Saccharomyces cerevisiae NSP1 (Nucleoporin NSP1) [P14907]

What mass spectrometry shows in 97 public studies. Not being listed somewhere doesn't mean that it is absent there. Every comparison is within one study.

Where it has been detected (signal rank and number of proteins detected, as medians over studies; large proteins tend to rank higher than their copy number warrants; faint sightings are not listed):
- meiotic cells [#370 of 2600 (1 study)]
- colonies [#400 of 2500 (1 study)]
- cultured cells [#590 of 3000 (79 studies, middle half 440 to 770)]

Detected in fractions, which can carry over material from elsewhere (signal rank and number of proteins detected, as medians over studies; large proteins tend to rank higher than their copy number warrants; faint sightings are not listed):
- cultured cells, 6,000 g pellet [#130 of 4000 (1 study)]
- cultured cells, chromatin [#180 of 4300 (2 studies, 99 to 270)]
- cultured cells, 3,000 g pellet [#280 of 3900 (1 study)]
- cultured cells, crude membranes [#360 of 3500 (1 study)]
- cultured cells, 1,000 g pellet [#400 of 3900 (1 study)]
- cultured cells, 12,000 g pellet [#400 of 3600 (1 study)]
- cultured cells, vacuoles [#310 of 1600 (4 studies, 240 to 600)]
- cultured cells, mitochondria [#650 of 3500 (2 studies, 200 to 1100)]
- cultured cells, insoluble fraction [#630 of 3000 (2 studies, 540 to 730)]
- cultured cells, soluble fraction [#640 of 2700 (2 studies, 580 to 710)]
- cultured cells, nucleus [#890 of 3400 (1 study)]

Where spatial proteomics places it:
- nuclear envelope [yeast cells]
- nucleus [yeast cells]

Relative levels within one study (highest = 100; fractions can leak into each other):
- fractions of cultured cells: whole 100, crude membranes 91, ER membranes, Rtn1 immunoisolation 42, carbonate-washed membranes 33
- fractions of cultured cells: 30 kDa filter retentate 100, 50 kDa filter retentate 60, 100 kDa filter retentate 41
- fractions of cultured cells: 6,000 g pellet 100, 3,000 g pellet 60, 1,000 g pellet 35, 12,000 g pellet 25, down to 78,000 g pellet 1

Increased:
- 42 °C for 30 min vs 25 °C — Saccharomyces cerevisiae cultures (total lysate) — 1.8× (n=3)
- prior heat shock vs no heat shock, 1 h glucose starvation — haploid Saccharomyces cerevisiae cells grown in SCD medium — 1.8× (n=4)

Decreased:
- Zeocin vs untreated, in wild-type cells — chromatin fraction of alpha-factor G1-arrested Saccharomyces cerevisiae cells — 3.9× (n=3)
- ethanol vs glucose as carbon source, wild type — Saccharomyces cerevisiae cells — 1.6× (n=4)

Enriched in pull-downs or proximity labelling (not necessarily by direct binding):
- eGFP-Atg8 pull-down vs untagged control — anti-GFP pull-downs from rapamycin-treated Saccharomyces cerevisiae cells — 6.4× (n=4)
- Pex3-TurboID pull-down vs control without TurboID, both with 100 µM biotin for 3 h — streptavidin pull-downs from Saccharomyces cerevisiae cells overexpressing Pex3 under the TEF1 promoter, grown in YPAD with biotin — 11× (n=3)
- DestniID-Odc1 proximity labeling vs empty-vector control — streptavidin pull-downs of desthiobiotin-labeled proteins from Saccharomyces cerevisiae cells — 13× (n=3)

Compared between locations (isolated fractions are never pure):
- pellet vs supernatant fraction, unstressed — high-speed sedimentation fractions of cross-linked lysate of Saccharomyces cerevisiae cells expressing Myc-tagged Tpk3 — 5.2× higher (n=3)
- Elo3-isolated ER membranes vs whole cell lysate — Saccharomyces cerevisiae cells expressing Elo3 bait grown in SCD complete medium — 3.8× lower (n=3)
- Rtn1-isolated ER membranes vs whole cell lysate — Saccharomyces cerevisiae cells expressing Rtn1 bait grown in SCD complete medium — 3.7× lower (n=3)

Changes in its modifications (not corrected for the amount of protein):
- S304 phosphorylation (P14907): nitrogen starvation vs exponential growth, wild type — Saccharomyces cerevisiae wild-type cells grown in synthetic dextrose complete medium — 1.6× lower (n=6)
- S631 phosphorylation (P14907): rapamycin for 1 h vs untreated, in npr1 deletion cells — Saccharomyces cerevisiae cells grown in synthetic dextrose complete medium — 1.5× lower (n=3)
- S696 phosphorylation (P14907): nitrogen starvation vs exponential growth, wild type — Saccharomyces cerevisiae wild-type cells grown in synthetic dextrose complete medium — 1.5× lower (n=6)
- S811 phosphorylation (P14907): rapamycin for 1 h vs untreated, in npr1 deletion cells — Saccharomyces cerevisiae cells grown in synthetic dextrose complete medium — 1.7× higher (n=3)
- S811 phosphorylation (P14907): nitrogen starvation vs exponential growth, wild type — Saccharomyces cerevisiae wild-type cells grown in synthetic dextrose complete medium — 1.7× higher (n=6)
- T5 phosphorylation (P14907): rim15 deletion vs wild type, both treated with rapamycin for 1 h — Saccharomyces cerevisiae cells grown in synthetic dextrose complete medium — 2.9× lower (n=3)
- T5 phosphorylation (P14907): nitrogen starvation vs exponential growth, wild type — Saccharomyces cerevisiae wild-type cells grown in synthetic dextrose complete medium — 2.1× lower (n=6)